== Small molecules in cecal contents of mice colonized with a five-member human gut bacterial community (LC-MS, positive mode) ==

Germ-free adult male Swiss Webster mice were colonized by gavage with a defined community of five human gut bacteria (Bacteroides thetaiotaomicron, Collinsella aerofaciens, Eubacterium rectale, Parabacteroides distasonis and Edwardsiella tarda) and kept for four weeks on standard chow. Cecal contents were sampled at several sections of each cecum. Metabolites were identified against a library of authentic standards tailored to gut microbial products.

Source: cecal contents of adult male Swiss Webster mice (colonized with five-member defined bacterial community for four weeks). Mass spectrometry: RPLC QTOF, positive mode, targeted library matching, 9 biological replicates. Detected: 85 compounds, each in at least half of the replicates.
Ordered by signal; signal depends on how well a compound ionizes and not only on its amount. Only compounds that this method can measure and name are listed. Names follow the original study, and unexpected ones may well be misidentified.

rank,metabolite
1,Proline
2,Choline
3,Phenylalanine
4,Glutamic acid or N-Methyl-aspartic acid
5,Tyrosine
6,Methylnicotinic acid
7,Creatinine
8,Methionine
9,Nicotinic acid or Picolinic acid
10,N-Acetylputrescine
11,4-Hydroxyproline or 5-Aminolevulinic acid
12,Creatine
13,Pyroglutamic acid
14,Aspartic acid
15,Citrulline
16,O-Acetylserine
17,1-Aminocyclopropane-1-carboxylic acid
18,Serine
19,Betaine
20,Lysine
21,Glycerophosphocholine
22,Cadaverine
23,5'-Methylthioadenosine
24,Guanosine
25,Inosine
26,Pantothenic acid
27,Palmitic acid
28,Methyl indole-3-acetate
29,Deoxycarnitine
30,Sphinganine
31,Carnitine
32,Trigonelline
33,Cinnamoylglycine
34,Allantoin
35,Uracil
36,N-Acetylmethionine
37,Adenosine
38,Urocanic acid
39,Pyridoxamine
40,"N6,N6,N6-Trimethyllysine"
41,Putrescine
42,1-Methyladenosine
43,Ferulic acid
44,4-Guanidinobutanoic acid
45,Galactitol or Mannitol
46,Cytidine
47,3-Hydroxy-2-methyl-4-pyrone
48,N-Acetylglutamic acid
49,Pyridoxine
50,Kynurenic acid
51,Homocitrulline
52,Taurine
53,Propyl gallate
54,N-Acetylasparagine
55,Syringic acid
56,1-Methylnicotinamide
57,Thymidine
58,Amino(4-hydroxycyclohexyl)acetic acid
59,Uridine
60,Agmatine
61,3-Methyladenine
62,Thymine
63,"1,5,6,7-Tetrahydro-4H-indol-4-one"
64,Deoxycytidine
65,4-Hydroxyphenylacetic acid
66,Xanthurenic acid
67,5-Hydroxytryptophan
68,Rhamnose or Fucose
69,Azelaic acid
70,4-Pyridoxic acid
71,Pentadecanoic acid
72,Hexose
73,Dihydrouracil
74,Adenine
75,Gluconolactone or Gulonic acid gamma-lactone
76,Isovalerylglycine
77,Hydroxyphenyllactic acid
78,Fumaric acid
79,p-Coumaric acid
80,Acetylcarnitine
81,Tyramine
82,Gallic acid
83,MG 14:0
84,Citric acid
85,dAMP

Alongside abundant amino acids and choline, the list includes bacterial amine products such as N-acetylputrescine, cadaverine and putrescine, which arise from decarboxylation of amino acids. Citrulline and 4-hydroxyphenylacetic acid, the latter a microbial tyrosine product, are also present.